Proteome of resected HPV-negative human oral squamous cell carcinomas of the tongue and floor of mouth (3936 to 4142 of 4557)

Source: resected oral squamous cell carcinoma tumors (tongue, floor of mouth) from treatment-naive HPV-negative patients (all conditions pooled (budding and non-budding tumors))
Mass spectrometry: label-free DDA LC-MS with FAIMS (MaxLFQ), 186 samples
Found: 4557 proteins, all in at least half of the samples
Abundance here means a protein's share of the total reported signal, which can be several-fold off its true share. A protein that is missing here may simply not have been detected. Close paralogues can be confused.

rank,gene,amount (ppm),seen_in
3936,STX18,12,159/186
3937,POLR1G,12,115/186
3938,FBXO2,12,97/186
3939,MTMR6,12,164/186
3940,WDR3,12,136/186
3941,APOM,12,137/186
3942,INTS3,12,161/186
3943,EFNB1,12,99/186
3944,FHOD1,12,161/186
3945,TIMMDC1,12,131/186
3946,ECE1,12,130/186
3947,CD93,12,121/186
3948,ASMTL,12,159/186
3949,TBC1D22A,12,114/186
3950,NRAS,12,117/186
3951,PGM2L1,12,119/186
3952,PCDH1,12,160/186
3953,ATP6AP1,12,106/186
3954,SPARCL1,12,137/186
3955,TARS2,12,137/186
3956,CFP,12,140/186
3957,UBE3C,12,121/186
3958,TERF2IP,12,119/186
3959,PLAU,12,125/186
3960,ZC3H4,12,147/186
3961,HMG20A,12,174/186
3962,ISLR,12,111/186
3963,POLR2H,12,105/186
3964,TAB1,12,136/186
3965,C7,12,93/186
3966,BCAS3,12,125/186
3967,CELF1,12,124/186
3968,RCL1,12,121/186
3969,MRPS18B,12,129/186
3970,RWDD4,12,125/186
3971,LUC7L,12,130/186
3972,GABARAPL2,12,150/186
3973,TTC9C,12,112/186
3974,DCTPP1,12,99/186
3975,SCLY,12,136/186
3976,QTRT1,12,136/186
3977,MRPL9,12,132/186
3978,PWP2,12,126/186
3979,BMP2K,12,148/186
3980,SERPINA5,12,137/186
3981,NHSL3,12,136/186
3982,SEC14L2,12,105/186
3983,MRPS12,12,142/186
3984,PEF1,12,145/186
3985,ADNP,12,149/186
3986,TMEM87A,12,122/186
3987,DUSP14,12,110/186
3988,MAPKAPK3,12,101/186
3989,CHCHD6,12,149/186
3990,RBX1,12,164/186
3991,PLXNA1,12,117/186
3992,LRRC1,12,158/186
3993,ACOT8,12,153/186
3994,SLC35A4,12,147/186
3995,SNRPC,11,95/186
3996,CLIC6,11,109/186
3997,SORBS1,11,125/186
3998,DERL2,11,124/186
3999,PCDH15,11,96/186
4000,UHRF1,11,135/186
4001,ZNF428,11,149/186
4002,XPO5,11,121/186
4003,B4GALT1,11,119/186
4004,MYOZ2,11,97/186
4005,CHD1,11,102/186
4006,ZNFX1,11,106/186
4007,SEPTIN5,11,139/186
4008,COA3,11,131/186
4009,RBM33,11,106/186
4010,AMPD3,11,142/186
4011,OTUD6B,11,109/186
4012,FKBP7,11,118/186
4013,BTAF1,11,140/186
4014,SRPK1,11,99/186
4015,HDAC2,11,113/186
4016,CEBPZ,11,135/186
4017,ARGLU1,11,99/186
4018,COLEC12,11,126/186
4019,ABHD11,11,122/186
4020,AATF,11,119/186
4021,WDR26,11,118/186
4022,FOCAD,11,146/186
4023,IKBKB,11,132/186
4024,MTX1,11,101/186
4025,ARFGEF2,11,119/186
4026,SEPTIN1,11,102/186
4027,ARID2,11,128/186
4028,TBL1XR1,11,137/186
4029,UTP4,11,128/186
4030,MGMT,11,129/186
4031,LY75,11,105/186
4032,PHACTR4,11,162/186
4033,DIDO1,11,108/186
4034,UBAC2,11,119/186
4035,PGP,11,100/186
4036,OGT,11,153/186
4037,EXOG,11,148/186
4038,MMAA,11,116/186
4039,CHM,11,104/186
4040,RAB25,11,93/186
4041,OSBPL11,11,160/186
4042,RTF2,11,157/186
4043,SLC9A1,11,143/186
4044,NCKAP1L,11,93/186
4045,SURF6,11,112/186
4046,DHX29,11,154/186
4047,POLR1A,11,136/186
4048,CASP14,11,97/186
4049,PLEKHA2,11,131/186
4050,MME,11,103/186
4051,ATP8B3,11,112/186
4052,ENPEP,11,135/186
4053,STRBP,11,120/186
4054,CEP170,11,126/186
4055,TRMT6,11,131/186
4056,COPS7B,11,146/186
4057,TIMM8A,11,119/186
4058,DIPK2A,11,130/186
4059,RAVER1,11,126/186
4060,MRPS15,11,128/186
4061,ELF1,11,113/186
4062,NDUFB5,11,113/186
4063,MRPS11,11,98/186
4064,MAPK9,11,111/186
4065,ATL2,11,124/186
4066,GSTZ1,11,105/186
4067,MRPL40,11,123/186
4068,KIAA0513,11,99/186
4069,SEC11C,11,103/186
4070,IGLV2-14,11,106/186
4071,KIAA2013,11,132/186
4072,CLPB,11,146/186
4073,APOBEC3C,11,122/186
4074,HMGCL,11,135/186
4075,STK25,11,154/186
4076,SOWAHC,11,131/186
4077,CAP2,11,98/186
4078,TEP1,11,145/186
4079,ERLIN1,11,143/186
4080,CYP4F11,11,123/186
4081,VIRMA,11,110/186
4082,VPS50,11,155/186
4083,WDR45B,11,143/186
4084,ADAM17,11,119/186
4085,PDHX,11,115/186
4086,DOCK6,11,170/186
4087,SLC7A1,11,115/186
4088,ASNS,11,118/186
4089,TRIP11,11,137/186
4090,ALOX5,10,147/186
4091,TBC1D13,10,135/186
4092,ABR,10,115/186
4093,DGLUCY,10,127/186
4094,IPO8,10,134/186
4095,KCNAB2,10,126/186
4096,DIP2A,10,159/186
4097,PPBP,10,101/186
4098,RBCK1,10,109/186
4099,PAM16,10,152/186
4100,CCDC12,10,128/186
4101,STARD5,10,150/186
4102,DIS3L2,10,123/186
4103,CPN2,10,144/186
4104,FARS2,10,127/186
4105,ACSF3,10,136/186
4106,SLC12A4,10,146/186
4107,PCIF1,10,127/186
4108,RPS6KA5,10,121/186
4109,BCL7C,10,104/186
4110,MRPL22,10,105/186
4111,PCNT,10,109/186
4112,COPZ2,10,95/186
4113,RPP38,10,138/186
4114,SRGAP2,10,136/186
4115,MAP4K4,10,133/186
4116,NBAS,10,173/186
4117,VANGL1,10,133/186
4118,HOOK1,10,99/186
4119,MRPS35,10,142/186
4120,RPRD2,10,158/186
4121,CRELD2,10,159/186
4122,METTL3,10,166/186
4123,MALT1,10,101/186
4124,RASA1,10,135/186
4125,ADO,10,99/186
4126,RIN1,10,139/186
4127,RNF31,10,134/186
4128,STAM2,10,93/186
4129,TRIM56,9.9,102/186
4130,NT5DC2,9.9,126/186
4131,NDUFAF7,9.9,147/186
4132,LSG1,9.9,108/186
4133,BRI3BP,9.9,143/186
4134,PPOX,9.9,133/186
4135,PDCL3,9.9,148/186
4136,FYB1,9.8,112/186
4137,EXOSC9,9.8,114/186
4138,EXOSC7,9.8,163/186
4139,TRIP13,9.8,146/186
4140,RAB2B,9.8,140/186
4141,ATOX1,9.8,108/186
4142,AUTS2,9.8,95/186